## Protein changes in mouse bone marrow-derived dendritic cells 24 h after MHV-A59 infection

Mouse bone marrow cells were differentiated with GM-CSF into dendritic cells, then infected with the coronavirus mouse hepatitis virus A59 for 24 hours or mock-infected. Proteins from each condition carried different dimethyl isotope labels and were pooled for LC-MS/MS. Cis-aconitate decarboxylase (Acod1, also called Irg1) makes the antimicrobial metabolite itaconate and is strongly induced in activated myeloid cells.

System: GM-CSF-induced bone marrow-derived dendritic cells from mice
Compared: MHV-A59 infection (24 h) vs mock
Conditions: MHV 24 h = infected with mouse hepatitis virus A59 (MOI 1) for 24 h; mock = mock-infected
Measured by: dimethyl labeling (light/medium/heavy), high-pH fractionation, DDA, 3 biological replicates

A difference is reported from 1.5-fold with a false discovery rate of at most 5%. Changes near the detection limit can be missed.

Of 2152 proteins compared, 10 were higher and 7 lower in “MHV 24 h” than in “mock”.

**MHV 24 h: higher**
{"Gene name": "Acod1", "Description": "Cis-aconitate decarboxylase", "Fold change": "80x", "Consistent replicates": "3/3"}
{"Gene name": "Rsad2", "Description": "S-adenosylmethionine-dependent nucleotide dehydratase RSAD2", "Fold change": "8.6x", "Consistent replicates": "3/3"}
{"Gene name": "Ifit2", "Description": "Interferon-induced protein with tetratricopeptide repeats 2", "Fold change": "7.6x", "Consistent replicates": "3/3"}
{"Gene name": "Gbp2", "Description": "Guanylate-binding protein 2", "Fold change": "5.9x", "Consistent replicates": "3/3"}
{"Gene name": "Ifit3", "Description": "Interferon-induced protein with tetratricopeptide repeats 3", "Fold change": "5.8x", "Consistent replicates": "3/3"}
{"Gene name": "Slfn5", "Description": "Schlafen family member 5", "Fold change": "5.2x", "Consistent replicates": "3/3"}
{"Gene name": "Ifit1", "Description": "Antiviral innate immune response effector IFIT1", "Fold change": "4.8x", "Consistent replicates": "3/3"}
{"Gene name": "Isg15", "Description": "Ubiquitin-like protein ISG15", "Fold change": "4.5x", "Consistent replicates": "3/3"}
{"Gene name": "Sqstm1", "Description": "Sequestosome-1", "Fold change": "3.9x", "Consistent replicates": "3/3"}
{"Gene name": "Stat1", "Description": "Signal transducer and activator of transcription 1", "Fold change": "3.8x", "Consistent replicates": "3/3"}

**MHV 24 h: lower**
{"Gene": "H1-3", "Protein name": "Histone H1.3", "Fold change": "6.5x", "Consistent replicates": "3/3"}
{"Gene": "Lyz1", "Protein name": "Lysozyme C-1", "Fold change": "4.6x", "Consistent replicates": "3/3"}
{"Gene": "Ccl6", "Protein name": "C-C motif chemokine 6", "Fold change": "3.7x", "Consistent replicates": "3/3"}
{"Gene": "Apoe", "Protein name": "Apolipoprotein E", "Fold change": "3.6x", "Consistent replicates": "3/3"}
{"Gene": "Lyz2", "Protein name": "Lysozyme C-2", "Fold change": "3.1x", "Consistent replicates": "3/3"}
{"Gene": "Lrp1", "Protein name": "Prolow-density lipoprotein receptor-related protein 1", "Fold change": "2.9x", "Consistent replicates": "3/3"}
{"Gene": "Lpl", "Protein name": "Lipoprotein lipase", "Fold change": "2.7x", "Consistent replicates": "3/3"}

Acod1 shows by far the largest increase, likely because it is barely detected in uninfected cells. Most of the other increases are interferon-stimulated antiviral proteins (Ifit1, Ifit2, Ifit3, Rsad2, Isg15, Gbp2, Stat1), and the autophagy receptor Sqstm1 also rises. Lysozymes, apolipoprotein E, lipoprotein lipase, Lrp1 and Ccl6 are lower after infection.